Mus musculus Prdm2 – PR domain zinc finger protein 2

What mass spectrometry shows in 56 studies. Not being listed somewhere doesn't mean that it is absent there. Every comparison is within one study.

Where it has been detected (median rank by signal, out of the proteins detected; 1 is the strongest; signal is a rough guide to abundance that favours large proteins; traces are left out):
blood progenitor cells  no. 1700 of 8300 (1 study)
peritoneal mast cells  no. 1600 of 4700 (1 study)
femur  no. 2000 of 6200 (1 study)
pelvis  no. 2000 of 6100 (1 study)
forearm bone  no. 2400 of 6400 (1 study)
hepatoma cells  no. 3400 of 8600 (1 study)
ML-1 cells  no. 3100 of 7000 (1 study)
spleen B cells  no. 3100 of 5900 (2 studies, 2900 to 3300)
stomach  no. 3500 of 7700 (1 study)
embryonic stem cells  no. 3100 of 6000 (4 studies, 3100 to 4900)
fibroblasts  no. 2800 of 4800 (1 study)
CD4+ T cells  no. 3500 of 7200 (4 studies, 2600 to 5300)
microglia  no. 3400 of 6300 (3 studies, 3000 to 4100)
B cells  no. 3500 of 6800 (2 studies, 3300 to 3700)
lymph node T cells  no. 3700 of 7000 (1 study)
T cells  no. 3200 of 5100 (2 studies, 2400 to 3900)
activated B cells  no. 3900 of 7800 (2 studies, 3400 to 4500)
C2C12 cells  no. 3800 of 7200 (1 study)
CGR8 cells  no. 3500 of 6000 (1 study)
Th2 cells  no. 3900 of 7200 (1 study)
pancreas  no. 4100 of 7900 (1 study)
pluripotent stem cells  no. 4000 of 7000 (1 study)
CD8+ T cells  no. 4200 of 7100 (5 studies, 3400 to 5400)
MH22a cells  no. 4100 of 6300 (1 study)
astrocytes  no. 4100 of 6100 (1 study)
mast cells  no. 4300 of 6600 (1 study)
liver  no. 4800 of 8100 (2 studies, 3400 to 6200)
somites  no. 4800 of 7800 (1 study)
glomeruli  no. 5400 of 9700 (1 study)
anterior presomitic mesoderm  no. 4900 of 7500 (1 study)
posterior presomitic mesoderm  no. 5000 of 7800 (1 study)
kidney  no. 5400 of 8700 (2 studies, 4300 to 6600)
brain  no. 5900 of 9900 (1 study)
hippocampus  no. 5400 of 8400 (1 study)
cortical neurons  no. 5700 of 8600 (1 study)
IMG microglial cells  no. 5800 of 8300 (1 study)

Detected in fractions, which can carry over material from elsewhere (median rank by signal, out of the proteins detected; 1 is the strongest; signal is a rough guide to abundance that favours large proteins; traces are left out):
forebrain excitatory neurons, nucleus  no. 480 of 2100 (1 study)
embryonic stem cells, chromatin  no. 680 of 4200 (3 studies, 510 to 2000)
pluripotent stem cells, chromatin  no. 890 of 5600 (1 study)
C2C12 cells, nucleus  no. 1100 of 5800 (1 study)

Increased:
mTOR inhibitor (5 days) vs normal E4.5 [single pre-implantation mouse embryos]: 1.8x (n=4)
hepatocyte Tsc1 knockout with RagA GTP vs wild type [livers of adult female mice after 24 h fasting]: 1.4x (n=4)
cerulein-induced acute pancreatitis vs sham [pancreas of mice]: 2.1x (n=6)

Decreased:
anti-IgM (40 h) vs naive [B cells purified from lymph nodes of adult C57BL/6 mice]: 2.4x (n=3)
anti-IgM + anti-CD40 (40 h) vs naive [B cells purified from lymph nodes of adult C57BL/6 mice]: 2.1x (n=3)
anti-IgM + anti-CD40 + IL-4 (40 h) vs naive [B cells purified from lymph nodes of adult C57BL/6 mice]: 2.2x (n=3)
anti-IgM + IL-4 (40 h) vs naive [B cells purified from lymph nodes of adult C57BL/6 mice]: 1.5x (n=3)
FOXO inhibitor vs none, both under mTOR inhibitor for 2 days [single pre-implantation mouse embryos]: 1.9x (n=5)
CD3/CD28 activation for 48 h vs non-stimulated, empty vector [primary CD4+ T cells from mice transduced with an empty vector]: 1.6x (n=4)
CD3/CD28 stimulation for 48 h vs not stimulated, Foxk1 knockout [CD8+ T cells from wild-type mice]: 1.7x (n=4)
96 h vs 0 h [mouse embryonic stem cell-derived gastruloids]: quantified only in 0 h (n=3)

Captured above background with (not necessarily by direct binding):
BirA*-LSD1 pull-down vs BirA*-NLS, before retinoic acid [streptavidin pull-downs from mouse embryonic stem cells stably expressing BirA* fusion proteins]: 53x (n=4)
BirA*-LSD1 pull-down vs BirA*-NLS, retinoic acid for 24 h [streptavidin pull-downs from mouse embryonic stem cells stably expressing BirA* fusion proteins]: 63x (n=4)
BirA*-LSD1 pull-down vs BirA*-NLS, retinoic acid for 66 h [streptavidin pull-downs from mouse embryonic stem cells stably expressing BirA* fusion proteins]: 48x (n=4)
H3K9me3-targeted ProtA-Turbo vs IgG-targeted control, in Suv39h wild-type cells [streptavidin pull-downs after antibody-targeted ProtA-Turbo biotinylation in mouse embryonic stem cells]: 2.1x (n=2)
H3K9me3-targeted ProtA-Turbo vs IgG-targeted control, in Suv39h1/2 double knockout cells [streptavidin pull-downs after antibody-targeted ProtA-Turbo biotinylation in mouse embryonic stem cells]: 2.2x (n=3)
BRD2 (anti-mAID) pull-down vs IgG control [anti-mAID pull-downs from nuclear extracts of mouse embryonic stem cells with endogenous BRD2-mAID-V5]: quantified only in BRD2 pull-down (n=3)
HOXA5 pull-down vs IgG control [chromatin immunoprecipitates from formaldehyde-crosslinked lung of C57BL/6N mice]: quantified only in HOXA5 (n=4)

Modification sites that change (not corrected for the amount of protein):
S1475 phosphorylation (A2A7B5): HBSS starvation (1 h) vs fed DMEM, in ULK1-re-expressing cells [ULK1/ULK2 double knockout mouse embryonic fibroblasts]: 1.5x lower (n=5)
S440 and/or S441 and/or S454 phosphorylation (A2A7B5): MEK inhibitor vs DMSO [mouse Ba/F3 pro-B cells expressing JAK2 V617F]: 10x higher (n=4)
S638 phosphorylation (A2A7B5): JAK2 V617F vs wild-type JAK2, both untreated [mouse Ba/F3 pro-B cells expressing JAK2]: quantified only in WT untreated (n=4)
S735 phosphorylation (A2A7B5): JAK2 V617F vs wild-type JAK2, both untreated [mouse Ba/F3 pro-B cells expressing JAK2]: 3.7x lower (n=4)
S743 phosphorylation (A2A7B5): JAK2 V617F vs wild-type JAK2, both untreated [mouse Ba/F3 pro-B cells expressing JAK2]: 2.3x lower (n=4)
S743 phosphorylation (A2A7B5): EPO vs untreated, wild-type JAK2 [mouse Ba/F3 pro-B cells expressing JAK2]: 4x lower (n=4)
S777 phosphorylation (A2A7B5): HBSS starvation (1 h) vs fed DMEM, in ULK1-re-expressing cells [ULK1/ULK2 double knockout mouse embryonic fibroblasts]: 1.5x higher (n=5)
S906 phosphorylation (A2A7B5): JAK2 V617F vs wild-type JAK2, both untreated [mouse Ba/F3 pro-B cells expressing JAK2]: 1.6x higher (n=4)